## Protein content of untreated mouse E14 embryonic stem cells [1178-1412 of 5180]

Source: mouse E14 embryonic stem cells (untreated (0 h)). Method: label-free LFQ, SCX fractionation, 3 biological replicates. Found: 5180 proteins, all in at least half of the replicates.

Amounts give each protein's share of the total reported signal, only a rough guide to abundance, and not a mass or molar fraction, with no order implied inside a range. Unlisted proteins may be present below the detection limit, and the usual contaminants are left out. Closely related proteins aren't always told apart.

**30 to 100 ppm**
- Abracl – Costars family protein ABRACL [Q4KML4]
- Acaa2 – 3-ketoacyl-CoA thiolase, mitochondrial [Q8BWT1]
- Acaca – Acetyl-CoA carboxylase 1 [Q5SWU9]
- Acads – Short-chain specific acyl-CoA dehydrogenase, mitochondrial [Q07417]
- Acot7 – Cytosolic acyl coenzyme A thioester hydrolase [Q91V12]
- Acp1 – Low molecular weight phosphotyrosine protein phosphatase [Q9D358]
- Actr1b – Beta-centractin [Q8R5C5]
- Aldh18a1 – Delta-1-pyrroline-5-carboxylate synthase [Q9Z110]
- Alpl – Alkaline phosphatase, tissue-nonspecific isozyme [P09242]
- Amt – Aminomethyltransferase, mitochondrial [Q8CFA2]
- Ap3b1 – AP-3 complex subunit beta-1 [Q9Z1T1]
- Arpc3 – Actin-related protein 2/3 complex subunit 3 [Q9JM76]
- Atf7ip – Activating transcription factor 7-interacting protein 1 [Q7TT18]
- Atg2a – Autophagy-related protein 2 homolog A [Q6P4T0]
- Atp1b1 – Sodium/potassium-transporting ATPase subunit beta-1 [P14094]
- Atp6v1c1 – V-type proton ATPase subunit C 1 [Q9Z1G3]
- Atrx – Transcriptional regulator ATRX [Q61687]
- Bptf – Bromodomain PHD finger transcription factor [A2A654]
- Bub1b – Mitotic checkpoint serine/threonine-protein kinase BUB1 beta [Q9Z1S0]
- Bud31 – Protein BUD31 homolog [Q6PGH1]
- Ccnb1 – G2/mitotic-specific cyclin-B1 [P24860]
- Cd2ap – CD2-associated protein [Q9JLQ0]
- Cd9 – CD9 antigen [P40240]
- Cdc34 – Ubiquitin-conjugating enzyme E2 R1 [Q8CFI2]
- Chmp4b – Charged multivesicular body protein 4b [Q9D8B3]
- Clpp – ATP-dependent Clp protease proteolytic subunit, mitochondrial [O88696]
- Coa7 – Cytochrome c oxidase assembly factor 7 [Q921H9]
- Coil – Coilin [Q5SU73]
- Cope – Coatomer subunit epsilon [O89079]
- Cops6 – COP9 signalosome complex subunit 6 [O88545]
- Copz1 – Coatomer subunit zeta-1 [P61924]
- Cpsf2 – Cleavage and polyadenylation specificity factor subunit 2 [O35218]
- Cpsf3 – Cleavage and polyadenylation specificity factor subunit 3 [Q9QXK7]
- Crip2 – Cysteine-rich protein 2 [Q9DCT8]
- Crkl – Crk-like protein [P47941]
- Crnkl1 – Crooked neck-like protein 1 [P63154]
- Csnk2a2 – Casein kinase II subunit alpha' [O54833]
- Cstf3 – Cleavage stimulation factor subunit 3 [Q99LI7]
- Ctcf – Transcriptional repressor CTCF [Q61164]
- Ctnnb1 – Catenin beta-1 [Q02248]
- Ctr9 – RNA polymerase-associated protein CTR9 homolog [Q62018]
- Cul1 – Cullin-1 [Q9WTX6]
- Cul3 – Cullin-3 [Q9JLV5]
- Cyrib – CYFIP-related Rac1 interactor B [Q921M7]
- Dap3 – Small ribosomal subunit protein mS29 [Q9ER88]
- Dbnl – Drebrin-like protein [Q62418]
- Dcaf1 – DDB1- and CUL4-associated factor 1 [Q80TR8]
- Dcps – m7GpppX diphosphatase [Q9DAR7]
- Dlst – Dihydrolipoyllysine-residue succinyltransferase component of 2-oxoglutarate dehydrogenase complex, mitochondrial [Q9D2G2]
- Dnajb6 – DnaJ homolog subfamily B member 6 [O54946]
- Dnajc11 – DnaJ homolog subfamily C member 11 [Q5U458]
- Dnajc2 – DnaJ homolog subfamily C member 2 [P54103]
- Dnajc21 – DnaJ homolog subfamily C member 21 [E9Q8D0]
- Dnajc8 – DnaJ homolog subfamily C member 8 [Q6NZB0]
- Dnmt3a – DNA (cytosine-5)-methyltransferase 3A [O88508]
- Dnttip2 – Deoxynucleotidyltransferase terminal-interacting protein 2 [Q8R2M2]
- Dpf2 – Zinc finger protein ubi-d4 [Q61103]
- Dppa4 – Developmental pluripotency-associated protein 4 [Q8CCG4]
- Dst – Dystonin [Q91ZU6]
- Echs1 – Enoyl-CoA hydratase, mitochondrial [Q8BH95]
- Eif4ebp1 – Eukaryotic translation initiation factor 4E-binding protein 1 [Q60876]
- Elob – Elongin-B [P62869]
- Enoph1 – Enolase-phosphatase E1 [Q8BGB7]
- Epb41l2 – Band 4.1-like protein 2 [O70318]
- Eps15l1 – Epidermal growth factor receptor substrate 15-like 1 [Q60902]
- Ewsr1 – RNA-binding protein EWS [Q61545]
- Exosc3 – Exosome complex component RRP40 [Q7TQK4]
- Fis1 – Mitochondrial fission 1 protein [Q9CQ92]
- Fkbp8 – Peptidyl-prolyl cis-trans isomerase FKBP8 [O35465]
- Ganab – Neutral alpha-glucosidase AB [Q8BHN3]
- Gemin5 – Gem-associated protein 5 [Q8BX17]
- Gga2 – ADP-ribosylation factor-binding protein GGA2 [Q6P5E6]
- Gigyf2 – GRB10-interacting GYF protein 2 [Q6Y7W8]
- Gnpnat1 – Glucosamine 6-phosphate N-acetyltransferase [Q9JK38]
- Gps1 – COP9 signalosome complex subunit 1 [Q99LD4]
- Gpx4 – Phospholipid hydroperoxide glutathione peroxidase GPX4 [O70325]
- Grb2 – Growth factor receptor-bound protein 2 [Q60631]
- Gtf2e1 – General transcription factor IIE subunit 1 [Q9D0D5]
- Hadhb – Trifunctional enzyme subunit beta, mitochondrial [Q99JY0]
- Hmmr – Hyaluronan mediated motility receptor [Q00547]
- Hnrnpul1 – Heterogeneous nuclear ribonucleoprotein U-like protein 1 [Q8VDM6]
- Hsd17b12 – Very-long-chain 3-oxoacyl-CoA reductase [O70503]
- Impa1 – Inositol monophosphatase 1 [O55023]
- Ipo9 – Importin-9 [Q91YE6]
- Irf2bpl – Probable E3 ubiquitin-protein ligase IRF2BPL [Q8K3X4]
- Isoc2a – Isochorismatase domain-containing protein 2A [P85094]
- Jup – Junction plakoglobin [Q02257]
- Kif15 – Kinesin-like protein KIF15 [Q6P9L6]
- Kif20a – Kinesin-like protein KIF20A [P97329]
- Kif23 – Kinesin-like protein KIF23 [E9Q5G3]
- Kpna6 – Importin subunit alpha-7 [O35345]
- Lactb2 – Endoribonuclease LACTB2 [Q99KR3]
- Larp7 – La-related protein 7 [Q05CL8]
- Las1l – Ribosomal biogenesis protein LAS1L [A2BE28]
- Lbr – Delta(14)-sterol reductase LBR [Q3U9G9]
- Letm1 – Mitochondrial proton/calcium exchanger protein [Q9Z2I0]
- Lrrc40 – Leucine-rich repeat-containing protein 40 [Q9CRC8]
- Lsg1 – Large subunit GTPase 1 homolog [Q3UM18]
- Lsm3 – U6 snRNA-associated Sm-like protein LSm3 [P62311]
- Ltn1 – E3 ubiquitin-protein ligase listerin [Q6A009]
- Manf – Mesencephalic astrocyte-derived neurotrophic factor [Q9CXI5]
- Mbd3 – Methyl-CpG-binding domain protein 3 [Q9Z2D8]
- Mcmbp – Mini-chromosome maintenance complex-binding protein [Q8R3C0]
- Mmut – Methylmalonyl-CoA mutase, mitochondrial [P16332]
- Mnat1 – CDK-activating kinase assembly factor MAT1 [P51949]
- Mrfap1 – MORF4 family-associated protein 1 [Q9CQL7]
- Mrpl21 – Large ribosomal subunit protein bL21m [Q9D1N9]
- Mrps17 – Small ribosomal subunit protein uS17m [Q9CQE3]
- Mrps7 – Small ribosomal subunit protein uS7m [Q80X85]
- Mrps9 – Small ribosomal subunit protein uS9m [Q9D7N3]
- Mtdh – Protein LYRIC [Q80WJ7]
- Mthfd2 – Bifunctional methylenetetrahydrofolate dehydrogenase/cyclohydrolase, mitochondrial [P18155]
- Mtx2 – Metaxin-2 [O88441]
- Myo1b – Unconventional myosin-Ib [P46735]
- Naa10 – N-alpha-acetyltransferase 10 [Q9QY36]
- Naa25 – N-alpha-acetyltransferase 25, NatB auxiliary subunit [Q8BWZ3]
- Ndufa8 – NADH dehydrogenase [ubiquinone] 1 alpha subcomplex subunit 8 [Q9DCJ5]
- Ndufb10 – NADH dehydrogenase [ubiquinone] 1 beta subcomplex subunit 10 [Q9DCS9]
- Nfatc2ip – NFATC2-interacting protein [O09130]
- Nherf1 – Na(+)/H(+) exchange regulatory cofactor NHE-RF1 [P70441]
- Nle1 – Notchless protein homolog 1 [Q8VEJ4]
- Nob1 – RNA-binding protein NOB1 [Q8BW10]
- Nol10 – Nucleolar protein 10 [Q5RJG1]
- Nol7 – U3 small nucleolar RNA-associated protein NOL7 [Q9D7Z3]
- Nomo1 – BOS complex subunit NOMO1 [Q6GQT9]
- Nosip – Nitric oxide synthase-interacting protein [Q9D6T0]
- Nubp2 – Cytosolic Fe-S cluster assembly factor NUBP2 [Q9R061]
- Nudcd2 – NudC domain-containing protein 2 [Q9CQ48]
- Nup107 – Nuclear pore complex protein Nup107 [Q8BH74]
- Nup35 – Nucleoporin NUP35 [Q8R4R6]
- Nup54 – Nuclear pore complex protein Nup54 [Q8BTS4]
- Oat – Ornithine aminotransferase, mitochondrial [P29758]
- Ogdh – 2-oxoglutarate dehydrogenase complex component E1 [Q60597]
- Paf1 – RNA polymerase II-associated factor 1 homolog [Q8K2T8]
- Papola – Poly(A) polymerase alpha [Q61183]
- Parn – Poly(A)-specific ribonuclease PARN [Q8VDG3]
- Pbdc1 – Protein PBDC1 [Q9D0B6]
- Pcm1 – Pericentriolar material 1 protein [Q9R0L6]
- Pcmt1 – Protein-L-isoaspartate(D-aspartate) O-methyltransferase [P23506]
- Pds5b – Sister chromatid cohesion protein PDS5 homolog B [Q4VA53]
- Pfkl – ATP-dependent 6-phosphofructokinase, liver type [P12382]
- Pitpnb – Phosphatidylinositol transfer protein beta isoform [P53811]
- Plcb3 – 1-phosphatidylinositol 4,5-bisphosphate phosphodiesterase beta-3 [P51432]
- Pml – Protein PML [Q60953]
- Pmm1 – Phosphomannomutase 1 [O35621]
- Pnpt1 – Polyribonucleotide nucleotidyltransferase 1, mitochondrial [Q8K1R3]
- Pold1 – DNA polymerase delta catalytic subunit [P52431]
- Polr2h – DNA-directed RNA polymerases I, II, and III subunit RPABC3 [Q923G2]
- Pomp – Proteasome maturation protein [Q9CQT5]
- Ppa2 – Inorganic pyrophosphatase 2, mitochondrial [Q91VM9]
- Ppie – Peptidyl-prolyl cis-trans isomerase E [Q9QZH3]
- Ppih – Peptidyl-prolyl cis-trans isomerase H [Q9D868]
- Ppil1 – Peptidyl-prolyl cis-trans isomerase-like 1 [Q9D0W5]
- Ppp4r3a – Serine/threonine-protein phosphatase 4 regulatory subunit 3A [Q6P2K6]
- Ppp6r3 – Serine/threonine-protein phosphatase 6 regulatory subunit 3 [Q922D4]
- Ppwd1 – Peptidylprolyl isomerase domain and WD repeat-containing protein 1 [Q8CEC6]
- Prdm16 – Histone-lysine N-methyltransferase PRDM16 [A2A935]
- Prdx5 – Peroxiredoxin-5, mitochondrial [P99029]
- Prim1 – DNA primase small subunit [P20664]
- Prim2 – DNA primase large subunit [P33610]
- Prmt5 – Protein arginine N-methyltransferase 5 [Q8CIG8]
- Prrc2a – Protein PRRC2A [Q7TSC1]
- Psmb2 – Proteasome subunit beta type-2 [Q9R1P3]
- Pspc1 – Paraspeckle component 1 [Q8R326]
- Pycard – Apoptosis-associated speck-like protein containing a CARD [Q9EPB4]
- Qki – KH domain-containing RNA-binding protein QKI [Q9QYS9]
- Qrich1 – Transcriptional regulator QRICH1 [Q3UA37]
- Rab14 – Ras-related protein Rab-14 [Q91V41]
- Rab2a – Ras-related protein Rab-2A [P53994]
- Rab6a – Ras-related protein Rab-6A [P35279]
- Rac1/Rac2 – Ras-related C3 botulinum toxin substrate 1 [P63001]
- Rad21 – Double-strand-break repair protein rad21 homolog [Q61550]
- Rad50 – DNA repair protein RAD50 [P70388]
- Rbm34 – RNA-binding protein 34 [Q8C5L7]
- Rcor2 – REST corepressor 2 [Q8C796]
- Rpl36a – Large ribosomal subunit protein eL42 [P83882]
- Rps29 – Small ribosomal subunit protein uS14 [P62274]
- Rrp7a – Ribosomal RNA-processing protein 7 homolog A [Q9D1C9]
- Rsf1 – Remodeling and spacing factor 1 [E9PWW9]
- S100a11 – Protein S100-A11 [P50543]
- Samhd1 – Deoxynucleoside triphosphate triphosphohydrolase SAMHD1 [Q60710]
- Scfd1 – Sec1 family domain-containing protein 1 [Q8BRF7]
- Sdad1 – Protein SDA1 homolog [Q80UZ2]
- Sec13 – Protein SEC13 homolog [Q9D1M0]
- Serpinb6 – Serpin B6 [Q60854]
- Sf3a2 – Splicing factor 3A subunit 2 [Q62203]
- Slc25a13 – Electrogenic aspartate/glutamate antiporter SLC25A13, mitochondrial [Q9QXX4]
- Smarcd1 – SWI/SNF-related matrix-associated actin-dependent regulator of chromatin subfamily D member 1 [Q61466]
- Smarce1 – SWI/SNF-related matrix-associated actin-dependent regulator of chromatin subfamily E member 1 [O54941]
- Snrpb2 – U2 small nuclear ribonucleoprotein B'' [Q9CQI7]
- Snrpc – U1 small nuclear ribonucleoprotein C [Q62241]
- Snx3 – Sorting nexin-3 [O70492]
- Srp68 – Signal recognition particle subunit SRP68 [Q8BMA6]
- Srprb – Signal recognition particle receptor subunit beta [P47758]
- Srsf5 – Serine/arginine-rich splicing factor 5 [O35326]
- Ssbp1 – Single-stranded DNA-binding protein, mitochondrial [Q9CYR0]
- Stat3 – Signal transducer and activator of transcription 3 [P42227]
- Stk24 – Serine/threonine-protein kinase 24 [Q99KH8]
- Swi5 – DNA repair protein SWI5 homolog [Q8K3D3]
- Sympk – Symplekin [Q80X82]
- Tasor – Protein TASOR [Q69ZR9]
- Tbcb – Tubulin-folding cofactor B [Q9D1E6]
- Tdh – L-threonine 3-dehydrogenase, mitochondrial [Q8K3F7]
- Tet1 – Methylcytosine dioxygenase TET1 [Q3URK3]
- Thoc2 – THO complex subunit 2 [B1AZI6]
- Timeless – Protein timeless homolog [Q9R1X4]
- Tiprl – TIP41-like protein [Q8BH58]
- Tmod3 – Tropomodulin-3 [Q9JHJ0]
- Trim33 – E3 ubiquitin-protein ligase TRIM33 [Q99PP7]
- Trmt2a – tRNA (uracil-5-)-methyltransferase homolog A [Q8BNV1]
- Tsfm – Elongation factor Ts, mitochondrial [Q9CZR8]
- Ttk – Dual specificity protein kinase TTK [P35761]
- Tuba1a – Tubulin alpha-1A chain [P68369]
- Txlna – Alpha-taxilin [Q6PAM1]
- Uba3 – NEDD8-activating enzyme E1 catalytic subunit [Q8C878]
- Ube2l3 – Ubiquitin-conjugating enzyme E2 L3 [P68037]
- Ube2o – (E3-independent) E2 ubiquitin-conjugating enzyme UBE2O [Q6ZPJ3]
- Ube2s – Ubiquitin-conjugating enzyme E2 S [Q921J4]
- Ubr7 – Putative E3 ubiquitin-protein ligase UBR7 [Q8BU04]
- Uso1 – General vesicular transport factor p115 [Q9Z1Z0]
- Usp4 – Ubiquitin carboxyl-terminal hydrolase 4 [P35123]
- Utp6 – U3 small nucleolar RNA-associated protein 6 homolog [Q8VCY6]
- Vma12 – Vacuolar ATPase assembly protein VMA12 [Q5SYH2]
- Vps18 – Vacuolar protein sorting-associated protein 18 homolog [Q8R307]
- Vrk1 – Serine/threonine-protein kinase VRK1 [Q80X41]
- Vta1 – Vacuolar protein sorting-associated protein VTA1 homolog [Q9CR26]
- Wapl – Wings apart-like protein homolog [Q65Z40]
- Wdr43 – WD repeat-containing protein 43 [Q6ZQL4]
- Wdr46 – WD repeat-containing protein 46 [Q9Z0H1]
- Xab2 – Pre-mRNA-splicing factor SYF1 [Q9DCD2]
- Ythdf1 – YTH domain-containing family protein 1 [P59326]
- Ythdf3 – YTH domain-containing family protein 3 [Q8BYK6]
- Zfp57 – Zinc finger protein 57 [Q8C6P8]
- Znf706 – Zinc finger protein 706 [Q9D115]
- Zw10 – Centromere/kinetochore protein zw10 homolog [O54692]